## Glycerol kinase (glpK), Vibrio cholerae [Q9KLJ9]

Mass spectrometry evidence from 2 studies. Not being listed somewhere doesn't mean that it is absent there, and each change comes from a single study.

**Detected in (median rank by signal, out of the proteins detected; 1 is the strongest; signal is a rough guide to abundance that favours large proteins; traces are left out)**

- cultured cells  no. 12 of 2200 (1 study)

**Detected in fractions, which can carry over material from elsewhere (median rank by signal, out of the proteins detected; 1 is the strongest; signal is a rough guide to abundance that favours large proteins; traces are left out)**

- cultured cells, membranes  no. 76 of 1700 (1 study)

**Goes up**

- Vibrio cholerae cells; luxO and hapR double knockout vs luxO knockout: 2.5-fold (n=4)

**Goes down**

- Vibrio cholerae cells; rpoN knockout vs wild type: 4.2-fold (n=4)
- Vibrio cholerae cells; luxO knockout vs wild type: 2.7-fold (n=4)
- Vibrio cholerae N16961 cells; hapR complemented vs parent strain: 2-fold (n=4)